# CAR 18:1;OH

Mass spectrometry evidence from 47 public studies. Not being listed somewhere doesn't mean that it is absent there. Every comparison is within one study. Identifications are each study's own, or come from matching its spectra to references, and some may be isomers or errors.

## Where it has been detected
- blood plasma (Homo sapiens)  7 studies
- blood plasma (Mus musculus)  6 studies
- blood serum (Mus musculus)  5 studies
- skeletal muscle (Bos taurus)  2 studies
- blood serum (Homo sapiens)  2 studies
- heart (Mus musculus)  2 studies
- liver (Mus musculus)  2 studies
- feces (Mus musculus)  2 studies
- right ventricle (Rattus norvegicus)  2 studies
- blood plasma (Rattus norvegicus)  2 studies
- feces (microbial community with Homo sapiens)  2 studies
- blood serum (Bos taurus)  1 study
- urine (Homo sapiens)  1 study
- induced pluripotent stem cells (Homo sapiens)  1 study
- pluripotent stem cells (Homo sapiens)  1 study
- definitive endoderm (Homo sapiens)  1 study
- anterior foregut endoderm (Homo sapiens)  1 study
- lung progenitor cells (Homo sapiens)  1 study
- feces (Homo sapiens)  1 study
- thyroid (Homo sapiens)  1 study
- left ventricle (Homo sapiens)  1 study
- hypothalamus (Mus musculus)  1 study
- nucleus accumbens (Mus musculus)  1 study
- blood plasma (Mus musculus with Plasmodium chabaudi)  1 study
- intestinal epithelial cells (Mus musculus)  1 study
- skeletal muscle (Mus musculus)  1 study
- lung (Mus musculus)  1 study
- cecal contents (Mus musculus)  1 study
- colon mucosa (Mus musculus)  1 study
- inguinal adipose tissue (Mus musculus)  1 study
- perigonadal adipose tissue (Mus musculus)  1 study
- proximal small intestine contents (Mus musculus)  1 study
- mid small intestine contents (Mus musculus)  1 study
- heart ventricle (Mus musculus)  1 study
- gastrocnemius muscle (Mus musculus)  1 study
- blood serum (Oncorhynchus mykiss)  1 study
- blood serum (Rattus norvegicus)  1 study
- hippocampus (Rattus norvegicus)  1 study
- cortex (Rattus norvegicus)  1 study
- hypothalamus (Rattus norvegicus)  1 study
- gastrocnemius muscle (Rattus norvegicus)  1 study
- skeletal muscle (vastus lateralis) (Rattus norvegicus)  1 study
- heart (Rattus norvegicus)  1 study
- kidney (Rattus norvegicus)  1 study
- adrenal gland (Rattus norvegicus)  1 study
- colon (Rattus norvegicus)  1 study
- spleen (Rattus norvegicus)  1 study
- ovary (Rattus norvegicus)  1 study
- lung (Rattus norvegicus)  1 study
- small intestine (Rattus norvegicus)  1 study
- liver (Rattus norvegicus)  1 study
- brown adipose tissue (Rattus norvegicus)  1 study
- white adipose tissue (Rattus norvegicus)  1 study
- vena cava (Rattus norvegicus)  1 study

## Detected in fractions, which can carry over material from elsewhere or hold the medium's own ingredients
- skeletal muscle, mitochondria (Homo sapiens)  1 study
- heart interstitial fluid, interstitial fluid (Mus musculus)  1 study
- kidney interstitial fluid, interstitial fluid (Mus musculus)  1 study
- liver interstitial fluid, interstitial fluid (Mus musculus)  1 study

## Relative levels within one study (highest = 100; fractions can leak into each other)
- Mus musculus: heart 100, lung 8, kidney 4, liver 3
- Mus musculus: heart interstitial fluid interstitial fluid 100, liver interstitial fluid interstitial fluid 49, kidney interstitial fluid interstitial fluid 31, lung interstitial fluid interstitial fluid 4

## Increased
- low-fiber purified diet vs chow, both with anti-PD-1 [serum of female C57BL/6J mice bearing subcutaneous tumors]: 1.7-fold (n=8)
- STZ plus high-fat diet (STAM) vs control at 7 weeks of age [serum of male C57BL/6 STAM-model mice at 7 weeks of age]: 4.2-fold (n=5)
- restraint stress (collected 45 min later) vs naive [caecal contents of adult male conventional C57BL/6J mice]: 2.5-fold (n=7)
- grain-based chow vs low-fiber purified diet, both with anti-PD-1 [feces of female C57BL/6J mice bearing subcutaneous tumors]: 6.8-fold (n=6)
- Dars2 knockout vs control, both Dars2 fl/fl mice given tamoxifen [intestinal epithelial cells from the proximal small intestine of adult Dars2 fl/fl mice]: 12-fold (n=8)
- dnPI3K transgene (homozygous) vs non-transgenic, females [ventricles of approximately 20-week-old female FVB/N mice]: 3.2-fold (n=11)
- dnPI3K transgene (heterozygous) vs non-transgenic, females [ventricles of approximately 20-week-old female FVB/N mice]: 3.4-fold (n=10)
- dnPI3K transgene (heterozygous) vs non-transgenic, males [ventricles of approximately 20-week-old male FVB/N mice]: 4.6-fold (n=10)

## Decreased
- specific pathogen free microbiota vs germ-free [feces of adult male C57BL/6 mice]: 8-fold (n=6)
- pasture-finished vs grain-finished [cooked pectoralis profundus muscle of Black Angus cattle]: 1.9-fold (n=18)

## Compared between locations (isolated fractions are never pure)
- kidney vs heart [Mus musculus]: 30-fold lower (n=8)
- kidney vs heart interstitial fluid [Mus musculus interstitial fluid]: 3.9-fold lower (n=8)
- liver vs heart [Mus musculus]: 33-fold lower (n=8)
- liver vs heart interstitial fluid [Mus musculus interstitial fluid]: 2.9-fold lower (n=8)
- lung vs heart [Mus musculus]: 12-fold lower (n=7)
- lung vs heart interstitial fluid [Mus musculus interstitial fluid]: 18-fold lower (n=8)